## Activin receptor type-1B (ACVR1B) in Homo sapiens

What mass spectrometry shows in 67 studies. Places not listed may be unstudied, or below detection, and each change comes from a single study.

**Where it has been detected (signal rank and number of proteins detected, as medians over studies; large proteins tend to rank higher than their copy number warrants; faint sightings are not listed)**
- urine | rank 190 of 990 (10 studies, middle half 130 to 280)
- IMR-90 cells | rank 1400 of 7500 (1 study)
- COR-L24 cells | rank 1700 of 8500 (1 study)
- cerebrospinal fluid | rank 800 of 1200 (3 studies, 420 to 820)
- HT-1080 cells | rank 3400 of 8200 (1 study)
- white matter | rank 3300 of 6900 (1 study)
- Ewing sarcoma cells | rank 3400 of 7300 (1 study)
- proximal tubular epithelial cells | rank 3500 of 6400 (1 study)
- HepG2 cells | rank 3900 of 7700 (2 studies, 2800 to 5100)
- iPSC-derived neurons | rank 4000 of 7500 (2 studies, 4000 to 4100)
- Flp-In 293 cells | rank 4500 of 7700 (1 study)
- renal proximal tubular epithelial cells | rank 4500 of 7500 (1 study)
- renal proximal tubular epithelial cells (Homo sapiens with BK polyomavirus) | rank 4600 of 7500 (1 study)
- Huh7 cells | rank 5100 of 9200 (2 studies, 4800 to 5400)
- BE(2)-C cells | rank 4900 of 7400 (1 study)
- mesenchymal stem cells | rank 4700 of 6800 (1 study)
- Huh7 cells (Homo sapiens with MERS coronavirus) | rank 4700 of 6900 (1 study)
- Huh7 cells (Homo sapiens with Severe acute respiratory syndrome coronavirus 2) | rank 5100 of 7600 (1 study)
- LS1034 cells | rank 5200 of 7900 (1 study)
- HEK293 cells | rank 5600 of 8500 (2 studies, 5400 to 5700)
- induced neurons | rank 5600 of 8700 (2 studies, 5100 to 6200)
- iPSC-derived cardiomyocytes | rank 5700 of 8600 (2 studies, 4200 to 7200)
- iPSC-derived dopaminergic neurons | rank 6100 of 8800 (1 study)

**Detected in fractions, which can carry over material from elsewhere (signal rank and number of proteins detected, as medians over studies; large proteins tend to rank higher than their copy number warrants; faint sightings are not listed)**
- K562 cells, lysosomal insoluble fraction | rank 420 of 3600 (1 study)
- HEK293T cells, lysosomes | rank 560 of 2700 (1 study)
- IMR-90 cells, insoluble fraction | rank 1100 of 7300 (1 study)
- K562 cells, lysosomes | rank 900 of 3700 (1 study)
- NB-EBC1 cells, plasma membrane | rank 1000 of 5000 (1 study)
- colorectal cancer organoids, culture medium | rank 1000 of 3700 (1 study)
- SW480 cells, culture medium | rank 1400 of 5100 (1 study)

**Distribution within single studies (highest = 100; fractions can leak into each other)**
- soft tissue cancer cell lines 100, upper aerodigestive tract cancer cell lines 71, thyroid cancer cells 68, large intestine cancer cell lines 33, down to haematopoietic and lymphoid cancer cell lines 17
- SEM cells cell surface 100, REH cells cell surface 64, TOM-1 cells cell surface 51, RS4;11 cells cell surface 25, down to BV-173 cells cell surface 20
- TALL-104 cells 100, CCRF-HSB-2 cells 92, COG-LL-317 cells 86, P12-ICHIKAWA cells 83, down to CCRF-SB cells 25
- COR-L24 cells 100, KYSE-270 cells 6
- fractions of HEK293T cells: REEP5-positive ER membrane vesicles 100, microsomes 37, whole 17

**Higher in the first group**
- 3 µM Compound X (18 h) vs DMSO vehicle [primary human intrahepatic cholangiocytes grown in culture]: 1.6× (n=3)
- ferric ammonium citrate vs vehicle [human HEK-293 cells]: 1.8× (n=3)
- 10 mM FAC vs untreated [human Huh7 hepatoma cells]: 2× (n=4)
- 10 mM FAC with copper vs untreated [human Huh7 hepatoma cells]: 1.8× (n=4)
- serum starvation (0.01% FBS, 1 day) vs complete medium [proliferative early-passage human IMR90 lung fibroblasts]: 1.9× (n=3)
- induced hepatocytes vs iPSCs, both control [induced hepatocytes differentiated from human iPSCs in culture vs human induced pluripotent stem cells]: 1.6× (n=5)
- day 4 vs day 0 of neuronal differentiation [H9 human embryonic stem cells differentiating into induced neurons by NGN2 induction]: 1.4× (n=2)
- day 6 vs day 0 of neuronal differentiation [H9 human embryonic stem cells differentiating into induced neurons by NGN2 induction]: 1.7× (n=2)
- day 8 vs day 0 of neuronal differentiation [H9 human embryonic stem cells differentiating into induced neurons by NGN2 induction]: 1.7× (n=2)
- day 10 vs day 0 of neuronal differentiation [H9 human embryonic stem cells differentiating into induced neurons by NGN2 induction]: 1.9× (n=2)
- day 12 vs day 0 of neuronal differentiation [H9 human embryonic stem cells differentiating into induced neurons by NGN2 induction]: 2× (n=2)
- 9 days of differentiation vs undifferentiated iPSCs [human iPSC-derived NGN2-induced glial-free excitatory neurons (igNeurons) differentiated from iPSCs]: 4.9× (n=3)
- day 40 neurons vs undifferentiated iPSCs [human iPSC-derived NGN2-induced glial-free excitatory neurons (igNeurons) differentiated from iPSCs]: 6.1× (n=3)
- day 7 of neuronal induction vs undifferentiated iPSCs [human iPSC-derived cells carrying doxycycline-inducible NGN2, cultured feeder-free]: 1.9× (n=3)
- day 14 of neuronal induction vs undifferentiated iPSCs [human iPSC-derived cells carrying doxycycline-inducible NGN2, cultured feeder-free]: 2.4× (n=3)
- day 60 vs day 5 of maturation, wild type [human iPSC-derived cardiomyocytes]: 7.6× (n=3)
- LPS (24 h) vs unstimulated [human iPSC-derived macrophages (KOLF2 line) differentiated in culture]: 1.9× (n=3)
- day 7 of neuronal differentiation vs undifferentiated iPSCs [human KOLF2.1J iPSCs differentiated into neurons in culture]: 2.9× (n=5)
- day 10 of neuronal differentiation vs undifferentiated iPSCs [human KOLF2.1J iPSCs differentiated into neurons in culture]: 3.5× (n=5)
- day 14 of neuronal differentiation vs undifferentiated iPSCs [human KOLF2.1J iPSCs differentiated into neurons in culture]: 4.5× (n=5)
- day 21 of neuronal differentiation vs undifferentiated iPSCs [human KOLF2.1J iPSCs differentiated into neurons in culture]: 5.7× (n=5)
- day 28 of neuronal differentiation vs undifferentiated iPSCs [human KOLF2.1J iPSCs differentiated into neurons in culture]: 7.2× (n=5)
- day 7 of differentiation vs day 0 iPSCs [human Ff-I01 iPSCs differentiated into hepatocyte-like cells in 2D culture]: 1.4× (n=3)
- day 9 of differentiation vs day 0 iPSCs [human Ff-I01 iPSCs differentiated into hepatocyte-like cells in 2D culture]: 1.6× (n=3)
- day 11 of differentiation vs day 0 iPSCs [human Ff-I01 iPSCs differentiated into hepatocyte-like cells in 2D culture]: 2.3× (n=3)
- day 13 of differentiation vs day 0 iPSCs [human Ff-I01 iPSCs differentiated into hepatocyte-like cells in 2D culture]: 3.2× (n=3); this study has 2 more such comparisons
- MYLIP knockdown vs non-targeting control [lysosomes isolated by Lyso-IP from human K562 CRISPRi cells (total lysosomal extract)]: 1.8× (n=3)
- ATP6V1E1 knockdown vs non-targeting control [lysosomes isolated by Lyso-IP from human K562 CRISPRi cells (total lysosomal extract)]: 2.1× (n=3)
- A-83-01 vs no inhibitor, both with TGFb [human LX2 hepatic stellate cells]: 1.7× (n=3)
- 25% cell-free amniotic fluid vs none, both with TGFb [human LX2 hepatic stellate cells]: 2.4× (n=3)
- EZH2 inhibitor vs DMSO [human OCI-Ly18 diffuse large B cell lymphoma cells]: 2.2× (n=4)
- DOT1L inhibitor plus EZH2 inhibitor vs DMSO [human OCI-Ly18 diffuse large B cell lymphoma cells]: 2.1× (n=4)
- EZH2 inhibitor vs DMSO [human OCI-Ly7 diffuse large B cell lymphoma cells]: 2.3× (n=4)
- EZH2 inhibitor vs DMSO [human OCI-Ly8 diffuse large B cell lymphoma cells]: 1.7× (n=4)
- day 18 vs day 0 of neuronal induction, 3D culture [human ReNcell neural stem cells differentiated into neurons]: 1.7× (n=2)
- 10 µM TBBPS vs DMSO (4 days) [in vitro differentiated human SGBS adipocytes]: 1.9× (n=4)
- differentiation for 10 days vs undifferentiated, wild type [human SH-SY5Y neuroblastoma cells]: quantified only in WT differentiated 10 (n=3)
- TBXT-inhibiting DARPin D4 vs control DARPin E3_5, both with non-targeting sgRNA [human UM-Chor1 chordoma cells expressing Cas9]: 1.6× (n=3)
- recipients 1 year after transplantation vs donors before transplantation [urine of people in living kidney transplantation]: 3.8× (n=4)

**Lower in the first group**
- cisplatin vs dimethylformamide vehicle [human A549 lung carcinoma cells]: 1.8× (n=5)
- adrenocortical tumour vs normal adrenal tissue [adrenal gland tissue from children]: 2.1× (n=32)
- TSPAN2 overexpression vs CD63 overexpression [extracellular vesicles from human HEK-293T cells]: 5.5× (n=3)
- dTAGV-1 (10 µM, 24 h) vs DMSO in K19-FKBP12(F36V)-expressing cells [human HEK293T cells]: 2× (n=3)
- acetaminophen vs DMSO vehicle [human HepG2 hepatoma cells]: 4.1× (n=3)
- diclofenac vs DMSO vehicle [human HepG2 hepatoma cells]: 1.7× (n=3)
- Inflachromene (5 days) vs untreated [proliferative early-passage human IMR90 lung fibroblasts]: quantified only in untreated (n=3)
- day 4 of differentiation vs day 0 iPSCs [human Ff-I01 iPSCs differentiated into hepatocyte-like cells in 2D culture]: 1.8× (n=2)
- compound T (48 h) vs DMSO [human LNCaP cells]: 1.8× (n=3)
- CKD stage 5 vs healthy controls [urine of adult people]: 5.4× (n=6)
- CKD stage 5 vs CKD stage 1 [urine of adult people]: 6.4× (n=9)

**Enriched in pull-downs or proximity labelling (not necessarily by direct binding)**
- anti-PD-L1 proximity biotinylation pull-down vs IgG1 isotype control [streptavidin pull-downs of surface proximity-biotinylated proteins from human BLM melanoma cells]: 3.7× (n=3)